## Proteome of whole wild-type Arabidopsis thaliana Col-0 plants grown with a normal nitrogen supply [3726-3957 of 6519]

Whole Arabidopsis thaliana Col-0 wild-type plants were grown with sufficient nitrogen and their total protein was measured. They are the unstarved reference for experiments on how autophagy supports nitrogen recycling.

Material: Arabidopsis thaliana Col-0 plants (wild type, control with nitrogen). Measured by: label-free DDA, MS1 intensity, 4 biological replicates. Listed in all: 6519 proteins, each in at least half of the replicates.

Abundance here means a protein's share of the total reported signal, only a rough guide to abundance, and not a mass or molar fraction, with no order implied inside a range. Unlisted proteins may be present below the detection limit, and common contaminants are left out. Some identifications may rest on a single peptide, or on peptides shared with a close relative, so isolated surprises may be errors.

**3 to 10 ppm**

| Gene name | Accession | Protein name |
| --- | --- | --- |
| AAPT1 | O82567 | Choline/ethanolaminephosphotransferase 1 |
| ACA1 | Q37145 | Calcium-transporting ATPase 1 |
| AGD7 | O80925 | ADP-ribosylation factor GTPase-activating protein AGD7 |
| AGT3 | Q94AL9 | Alanine--glyoxylate aminotransferase 2 homolog 2, mitochondrial |
| ALF4 | Q84VX3 | Aberrant root formation protein 4 |
| ANNAT7 | Q9LX07 | Annexin D7 |
| APUM24 | Q9LRZ3 | Pumilio homolog 24 |
| ARD2 | Q8GXE2 | Acireductone dioxygenase 2 |
| ASG2 | Q94BQ3 | Protein ALTERED SEED GERMINATION 2 |
| At1g01920 | AT1G01920 | SET domain-containing protein |
| At1g02475 | AT1G02475 | Polyketide cyclase/dehydrase and lipid transport superfamily protein |
| At1g03900 | Q681Q7 | Uncharacterized protein At1g03900 |
| At1g10310 | Q9SY73 | NADPH-dependent pterin aldehyde reductase |
| At1g15810 | AT1G15810 | Small ribosomal subunit protein uS15c |
| At1g26300 | AT1G26300 | BSD domain-containing protein |
| At1g28580 | Q9FXJ2 | GDSL esterase/lipase At1g28580 |
| At1g29320 | AT1G29320 | At1g29320 |
| At1g48090 | AT1G48090 | Calcium-dependent lipid-binding family protein |
| At1g49750 | AT1G49750 | At1g49750 |
| At1g59600 | AT1G59600 | ZCW7 |
| At1g65220 | AT1G65220 | W2 domain-containing protein |
| At1g69460 | Q8VY92 | Transmembrane emp24 domain-containing protein p24delta10 |
| At1g74320 | Q8L518 | Probable choline kinase 2 |
| At1g75680 | Q8LCP6 | Endoglucanase 10 |
| At2g15320 | AT2G15320 | Leucine-rich repeat (LRR) family protein |
| AT2G17930.1 | AT2G17930.1 |  |
| At2g18850 | AT2G18850 | Uncharacterized protein At2g18850 |
| At2g19870 | AT2G19870 | rRNA methyltransferase 1, mitochondrial |
| At2g23390 | AT2G23390 | Uncharacterized protein |
| At2g23820 | AT2G23820 | 5'-deoxynucleotidase |
| At2g25430 | Q8LF20 | Putative clathrin assembly protein At2g25430 |
| At2g25730 | AT2G25730 | Zinc finger FYVE domain protein |
| At2g26340 | AT2G26340 | Expressed protein |
| AT2G29540.3 | AT2G29540.3 | RNApolymerase 14 kDa subunit |
| At2g29670 | AT2G29670 | Uncharacterized protein At2g29670 |
| At2g30105 | P0C895 | LRR repeats and ubiquitin-like domain-containing protein At2g30105 |
| At2g30170 | O64730 | Probable protein phosphatase 2C 26 |
| At2g31725 | AT2G31725 | (thale cress) hypothetical protein |
| At2g36835 | AT2G36835 | (thale cress) hypothetical protein |
| At2g39960 | P58684 | Signal peptidase complex subunit 2 |
| At2g40730 | AT2G40730 | cytoplasmic tRNA export protein |
| At2g41950 | AT2G41950 | At2g41950/T6D20.26 |
| At2g43590 | O24658 | Endochitinase At2g43590 |
| AT2G45730.1 | AT2G45730.1 | tRNA methyltransferase 6 |
| At3g01790 | AT3G01790 | At1g01640 |
| At3g02420 | AT3G02420 | AT3g02420/F16B3_5 |
| At3g02490 | Q9M891 | Pentatricopeptide repeat-containing protein At3g02490, mitochondrial |
| At3g02900 | AT3G02900 | Low-density receptor-like protein |
| At3g06040 | AT3G06040 | Ribosomal protein L12/ ATP-dependent Clp protease adaptor protein ClpS family protein |
| At3g06770 | AT3G06770 | Polygalacturonase Clade F 4 |
| At3g07680 | Q9S7M9 | Transmembrane emp24 domain-containing protein p24beta2 |
| AT3G11070.1 | AT3G11070.1 |  |
| AT3G12915.1 | AT3G12915.1 | Ribosomal protein S5/Elongation factor G/III/V family protein |
| At3g16760 | AT3G16760 | At3g16760 |
| AT3G24200.2 | AT3G24200.2 |  |
| At3g26760 | AT3G26760 | Alcohol dehydrogenase-like protein |
| At3g28460 | AT3G28460 | Methyltransferase |
| AT3G49800.1 | AT3G49800.1 |  |
| At3g51980 | AT3G51980 | Nucleotide exchange factor Fes1 domain-containing protein |
| At3g52155 | Q94BY1 | Uncharacterized protein At3g52155, chloroplastic |
| At3g58470 | AT3G58470 | Protein-lysine N-methyltransferase At3g58470 |
| At3g59480 | Q9M1B9 | Probable fructokinase-4 |
| At3g59500 | AT3G59500 | Integral membrane HRF1 family protein |
| AT3G59870.1 | AT3G59870.1 |  |
| At3g62920 | AT3G62920 | (thale cress) hypothetical protein |
| At4g08310 | AT4G08310 | AT4G08310 protein |
| At4g08960 | AT4G08960 | Serine/threonine-protein phosphatase 2A activator |
| At4g10100 | Q9S7A3 | Molybdopterin synthase sulfur carrier subunit |
| At4g14100 | Q67YC9 | Uncharacterized protein At4g14100 |
| AT4G16990.12 | AT4G16990.12 | RESISTANCE TO LEPTOSPHAERIA MACULANS 3, TIR-NBS16 |
| At4g22485 | AT4G22485 | Bifunctional inhibitor/lipid-transfer protein/seed storage 2S albumin superfamily protein |
| At4g23050 | AT4G23050 | non-specific serine/threonine protein kinase |
| At4g23730 | AT4G23730 | glucose-6-phosphate 1-epimerase |
| At4g24350 | AT4G24350 | Phosphorylase superfamily protein |
| At4g26210 | AT4G26210 | Copia-like retroelement pol polyprotein |
| At4g27700 | Q94A65 | Rhodanese-like domain-containing protein 14, chloroplastic |
| At4g30330 | AT4G30330 | PORCUPINE LIKE, Sm protein E2 |
| At4g33400 | AT4G33400 | DEFECTIVE EMBRYO AND MERISTEMS 1 |
| At4g33500 | Q93V88 | Probable protein phosphatase 2C 62 |
| At4g37660 | AT4G37660 | AT4g37660/F19F18_150 |
| At4g38550 | AT4G38550 | Phospholipase-like protein (PEARLI 4) family protein |
| At5g03345 | Q2HIM5 | Membrane magnesium transporter |
| At5g03430 | AT5G03430 | FAD synthase |
| At5g05210 | AT5G05210 | AT5g05210/K2A11_8 |
| At5g09390 | AT5G09390 | OCRE domain-containing protein |
| At5g11750 | AT5G11750 | Ribosomal protein L19 family protein |
| At5g14540 | AT5G14540 | AT5G14540 protein |
| At5g16590 | Q9FMD7 | Probable inactive receptor kinase At5g16590 |
| AT5G16660.1 | AT5G16660.1 |  |
| At5g24165 | AT5G24165 | (thale cress) hypothetical protein |
| At5g27390 | AT5G27390 | PsbP C-terminal domain-containing protein |
| At5g38460 | Q9FF17 | Probable dolichyl pyrophosphate Man9GlcNAc2 alpha-1,3-glucosyltransferase |
| At5g38940 | Q9FMA8 | Germin-like protein subfamily 1 member 11 |
| At5g42220 | AT5G42220 | AT5g42220/K5J14_2 |
| At5g49980 | Q9LTX2 | Transport inhibitor response 1-like protein |
| At5g57120 | AT5G57120 | Srp40 C-terminal domain-containing protein |
| AT5G57860.2 | AT5G57860.2 |  |
| At5g58200 | AT5G58200 | Phosphoesterase |
| At5g60530 | AT5G60530 | Late embryogenesis abundant (LEA) protein-like protein |
| At5g64830 | AT5G64830 | Programmed cell death protein 2 C-terminal domain-containing protein |
| At5g65840 | AT5G65840 | Thioredoxin superfamily protein |
| ATO | Q9FG01 | Splicing factor SF3a60 homolog |
| AVPL1 | Q56ZN6 | Pyrophosphate-energized membrane proton pump 2 |
| BDX | Q8LAR0 | Protein BIIDXI |
| BIA1 | O23393 | BAHD acyltransferase BIA1 |
| BOLA2 | Q9FIC3 | Protein BOLA2 |
| BSK1 | Q944A7 | Serine/threonine-protein kinase BSK1 |
| BSL2 | Q9SJF0 | Serine/threonine-protein phosphatase BSL2 |
| CALS10 | Q9SJM0 | Callose synthase 10 |
| CAR10 | Q9ZVF1 | Protein C2-DOMAIN ABA-RELATED 10 |
| CAT9 | Q9C5D6 | Cationic amino acid transporter 9, chloroplastic |
| CATHB2 | Q93VC9 | Cathepsin B-like protease 2 |
| CCB1 | Q9LSE4 | Protein COFACTOR ASSEMBLY OF COMPLEX C SUBUNIT B CCB1, chloroplastic |
| CHL | Q9STS7 | Chloroplastic lipocalin |
| COG1 | Q9FFF3 | Conserved oligomeric Golgi complex subunit 1 |
| COG6 | Q6NMI3 | Conserved oligomeric Golgi complex subunit 6 |
| CpNIFS3 | Q3E6S9 | Probable L-cysteine desulfhydrase, chloroplastic |
| CRB | P15456 | 12S seed storage protein CRB |
| CRRSP55 | Q9LV60 | Cysteine-rich repeat secretory protein 55 |
| CRWN1 | F4HRT5 | Protein CROWDED NUCLEI 1 |
| CSLC6 | Q9SRT3 | Probable xyloglucan glycosyltransferase 6 |
| CuAOgamma1 | Q8H1H9 | Amine oxidase [copper-containing] gamma 1 |
| CXE7 | Q9ZQ91 | Probable carboxylesterase 7 |
| CYP18-1 | Q9LPC7 | Peptidyl-prolyl cis-trans isomerase CYP18-1 |
| CYP97C1 | Q6TBX7 | Carotene epsilon-monooxygenase, chloroplastic |
| DABB1 | Q9SYD8 | Stress-response A/B barrel domain-containing protein DABB1 |
| DEGP9 | Q9FL12 | Protease Do-like 9 |
| DIR13 | Q9T017 | Dirigent protein 13 |
| DPL1 | Q9C509 | Sphingosine-1-phosphate lyase |
| EXLA1 | Q9LZT4 | Expansin-like A1 |
| EXO70A1 | Q9LZD3 | Exocyst complex component EXO70A1 |
| FAD6 | P46312 | Omega-6 fatty acid desaturase, chloroplastic |
| FAX3 | Q9ZVH7 | Protein FATTY ACID EXPORT 3, chloroplastic |
| FIP37 | Q9ZSZ8 | FKBP12-interacting protein of 37 kDa |
| FLU | Q940U6 | Protein FLUORESCENT IN BLUE LIGHT, chloroplastic |
| FMOGS-OX1 | Q9SS04 | Flavin-containing monooxygenase FMO GS-OX1 |
| FT | Q9SXZ2 | Protein FLOWERING LOCUS T |
| G6PD3 | Q8L743 | Glucose-6-phosphate 1-dehydrogenase 3, chloroplastic |
| GNL1 | Q9FLY5 | ARF guanine-nucleotide exchange factor GNL1 |
| GRP23 | Q9SY69 | Pentatricopeptide repeat-containing protein At1g10270 |
| GRV2 | F4IVL6 | DnaJ homolog subfamily C GRV2 |
| GRXC5 | Q8GWS0 | Glutaredoxin-C5, chloroplastic |
| GSTU9 | Q9FUT0 | Glutathione S-transferase U9 |
| HEI10 | F4HRI2 | E3 ubiquitin-protein ligase CCNB1IP1 homolog |
| HMGB1 | O49595 | High mobility group B protein 1 |
| HMGB2 | O49596 | High mobility group B protein 2 |
| HP30-1 | Q9SCK3 | Chloroplastic import inner membrane translocase subunit HP30-1 |
| HP30-2 | Q9FLT9 | Chloroplastic import inner membrane translocase subunit HP30-2 |
| HSP21.7 | Q9FIT9 | 21.7 kDa class VI heat shock protein |
| HTH | Q9S746 | Protein HOTHEAD |
| INVB | Q9SW48 | Probable alkaline/neutral invertase B |
| IPK | Q8H1F7 | Isopentenyl phosphate kinase |
| JAL35 | O04309 | Jacalin-related lectin 35 |
| JJJ1 | Q9C911 | DNAJ protein JJJ1 homolog |
| KAI2 | Q9SZU7 | Probable esterase KAI2 |
| KCS9 | Q9SIX1 | 3-ketoacyl-CoA synthase 9 |
| KEU | Q9C5X3 | SNARE-interacting protein KEULE |
| KIN11 | P92958 | SNF1-related protein kinase catalytic subunit alpha KIN11 |
| KINB2 | Q9SCY5 | SNF1-related protein kinase regulatory subunit beta-2 |
| LEA14 | O03983 | Probable desiccation-related protein LEA14 |
| LHCB2.1 | Q9SHR7 | Chlorophyll a-b binding protein 2.1, chloroplastic |
| LRX3 | Q9T0K5 | Leucine-rich repeat extensin-like protein 3 |
| LSF2 | Q9SRK5 | Phosphoglucan phosphatase LSF2, chloroplastic |
| LSH6 | Q9LMK2 | Protein LIGHT-DEPENDENT SHORT HYPOCOTYLS 6 |
| MEE40 | Q9LFF1 | Pentatricopeptide repeat-containing protein At3g53700, chloroplastic |
| MIOX2 | O82200 | Inositol oxygenase 2 |
| MOS11 | Q9LZ08 | Protein MODIFIER OF SNC1 11 |
| MRL7L | Q9SKB6 | Thioredoxin-like fold domain-containing protein MRL7L, chloroplastic |
| MRS2-11 | Q058N4 | Magnesium transporter MRS2-11, chloroplastic |
| NFD2 | Q9FYL8 | Protein NUCLEAR FUSION DEFECTIVE 2 |
| NPF8.3 | P46032 | Protein NRT1/ PTR FAMILY 8.3 |
| NUDT14 | Q9SZ63 | Nudix hydrolase 14, chloroplastic |
| NUDT15 | Q8GYB1 | Nudix hydrolase 15, mitochondrial |
| NUDT19 | Q94A82 | Nudix hydrolase 19, chloroplastic |
| OEP37 | O80565 | Outer envelope pore protein 37, chloroplastic |
| P2 | Q39173 | NADP-dependent alkenal double bond reductase P2 |
| PAM71-HL | Q9T0H9 | Protein PAM71-homolog, chloroplastic |
| PDS | Q07356 | 15-cis-phytoene desaturase, chloroplastic/chromoplastic |
| PER3 | O23044 | Peroxidase 3 |
| PGIP1 | Q9M5J9 | Polygalacturonase inhibitor 1 |
| PGR5 | Q9SL05 | Protein PROTON GRADIENT REGULATION 5, chloroplastic |
| PH1 | Q9ST43 | Pleckstrin homology domain-containing protein 1 |
| PHB4 | Q9LK25 | Prohibitin-4, mitochondrial |
| PLR3 | O65679 | Probable pinoresinol-lariciresinol reductase 3 |
| PRS3 | Q93Z66 | Ribose-phosphate pyrophosphokinase 3, chloroplastic |
| PSBP2 | O49344 | Putative oxygen-evolving enhancer protein 2-2 |
| PTAC7 | Q8VZV9 | Protein PLASTID TRANSCRIPTIONALLY ACTIVE 7 |
| PUX10 | Q9M0N1 | Plant UBX domain-containing protein 10 |
| PVA12 | Q9SHC8 | Vesicle-associated protein 1-2 |
| RABA5B | Q9SRS5 | Ras-related protein RABA5b |
| RABD2A | P28188 | Ras-related protein RABD2a |
| RBG6 | Q9FZ84 | Small ribosomal subunit protein mS86 |
| RBX1A | Q940X7 | RING-box protein 1a |
| REIL1 | Q8H1G5 | Cytoplasmic 60S subunit biogenesis factor REI1 homolog 1 |
| RER3 | Q9C9Z2 | Protein RETICULATA-RELATED 3, chloroplastic |
| RFC2 | Q9CAM7 | Replication factor C subunit 2 |
| RH29 | O49289 | Putative DEAD-box ATP-dependent RNA helicase 29 |
| RNR1 | Q6NQJ6 | Ribonuclease II, chloroplastic/mitochondrial |
| RPL13AD | Q9FKC0 | Large ribosomal subunit protein uL13w |
| RPP0A | O04204 | Large ribosomal subunit protein uL10z |
| RPP2C | Q9LH85 | Large ribosomal subunit protein P2x |
| RPS12 | P92532 | Small ribosomal subunit protein uS12m |
| RPT4B | Q9MAK9 | 26S proteasome regulatory subunit S10B homolog B |
| SBE3 | D2WL32 | 1,4-alpha-glucan-branching enzyme 3, chloroplastic/amyloplastic |
| SCE1 | Q42551 | SUMO-conjugating enzyme SCE1 |
| SEC15B | F4JHH5 | Exocyst complex component SEC15B |
| SEC221 | Q94AU2 | 25.3 kDa vesicle transport protein SEC22-1 |
| SH3P2 | Q8VWF1 | SH3 domain-containing protein 2 |
| SIA1 | Q8VZJ0 | Sialyltransferase-like protein 1 |
| SK2 | Q8GY88 | Shikimate kinase 2, chloroplastic |
| SKIP | O80653 | SNW/SKI-interacting protein |
| SLK3 | F4JT98 | Probable transcriptional regulator SLK3 |
| SMC1 | Q6Q1P4 | Structural maintenance of chromosomes protein 1 |
| SWA2 | F4IDC2 | Protein SLOW WALKER 2 |
| TFCA | O04350 | Tubulin-folding cofactor A |
| TIC22L | F4J469 | Protein TIC 22-like, chloroplastic |
| TIC56 | Q7Y1W1 | Protein TIC 56, chloroplastic |
| TIM14-1 | Q8RV04 | Mitochondrial import inner membrane translocase subunit TIM14-1 |
| TMN7 | Q9LIC2 | Transmembrane 9 superfamily member 7 |
| TOM2AH2 | Q93XY5 | Tetraspanin-18 |
| TRI | Q9ZW16 | Tropinone reductase homolog At2g29330 |
| TRX1 | P29448 | Thioredoxin H1 |
| TUBA1 | P11139 | Tubulin alpha-1 chain |
| UBP4 | Q8LAM0 | Ubiquitin carboxyl-terminal hydrolase 4 |
| UGT72E1 | Q94A84 | UDP-glycosyltransferase 72E1 |
| UGT73B5 | Q9ZQG4 | UDP-glycosyltransferase 73B5 |
| UGT76C5 | Q9FI97 | UDP-glycosyltransferase 76C5 |
| UPL6 | Q8RWB8 | E3 ubiquitin-protein ligase UPL6 |
| UXS1 | Q8VZC0 | UDP-glucuronic acid decarboxylase 1 |
| VAMP713 | Q9LFP1 | Vesicle-associated membrane protein 713 |
| VHA-d2 | Q9LHA4 | V-type proton ATPase subunit d2 |
| ZFWD2 | Q9FNZ1 | Zinc finger CCCH domain-containing protein 63 |